## Metabolite changes in a ridA rid2 rid7 triple mutant of Salmonella Typhimurium compared with wild type

The YjgF/YER057c/UK114 (Rid) family includes RidA, which deaminates reactive enamines such as 2-aminoacrylate formed by PLP-dependent enzymes. The roles of the other paralogs are less clear. A Salmonella Typhimurium strain lacking ridA together with the family members Rid2 and Rid7 was compared with wild type after growth in M9 minimal medium, using GC-TOF profiling of cell extracts.

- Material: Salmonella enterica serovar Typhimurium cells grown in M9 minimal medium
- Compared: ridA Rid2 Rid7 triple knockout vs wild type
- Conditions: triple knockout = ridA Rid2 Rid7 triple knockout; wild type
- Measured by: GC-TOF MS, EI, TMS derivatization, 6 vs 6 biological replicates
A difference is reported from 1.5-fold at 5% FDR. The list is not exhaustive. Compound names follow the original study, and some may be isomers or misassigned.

Of 96 compounds compared, 17 were higher and 5 lower in “triple knockout” than in “wild type”.

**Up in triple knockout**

| molecule | fold change | consistent replicates | q |
| --- | --- | --- | --- |
| Cysteine | 7× | 6/6 | 0.0003 |
| O-Acetylserine | 6.1× | 5/6 | 0.008 |
| IMP | 3× | 6/6 | 6e-06 |
| 2-Hydroxyhexanoic acid | 3× | 6/6 | 6e-06 |
| 2-Oxoglutaric acid | 2.7× | 6/6 | 0.0004 |
| Phosphoenolpyruvic acid | 2.6× | 6/6 | 4e-06 |
| Tryptophan | 2.6× | 6/6 | 7e-05 |
| Glyceric acid | 2.5× | 6/6 | 3e-05 |
| Glycine | 2.5× | 6/6 | 6e-05 |
| 2-Hydroxyglutaric acid | 2.5× | 6/6 | 0.003 |
| Methionine | 2.1× | 6/6 | 0.007 |
| Serine | 2.1× | 6/6 | 0.003 |
| Cysteinylglycine | 2.1× | 6/6 | 0.008 |
| 3-Phosphoglyceric acid | 2× | 6/6 | 3e-05 |
| 2-Isopropylmalic acid | 1.9× | 6/6 | 0.0004 |
| beta-Alanine | 1.9× | 6/6 | 0.001 |
| Isoleucine | 1.6× | 6/6 | 0.0003 |

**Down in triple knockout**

| compound | fold change | consistent replicates | q |
| --- | --- | --- | --- |
| Citric acid | 2.5× | 6/6 | 9e-05 |
| Aspartic acid | 2.1× | 6/6 | 0.01 |
| 2,5-Dihydroxypyrazine | 1.6× | 6/6 | 0.007 |
| UDP-N-acetylglucosamine | 1.6× | 6/6 | 0.007 |
| Pelargonic acid | 1.6× | 6/6 | 0.03 |

Cysteine and O-acetylserine are among the largest increases, and serine and glycine rise as well, which points to the serine–cysteine branch where 2-aminoacrylate is generated. Citric and aspartic acids are lower in the mutant.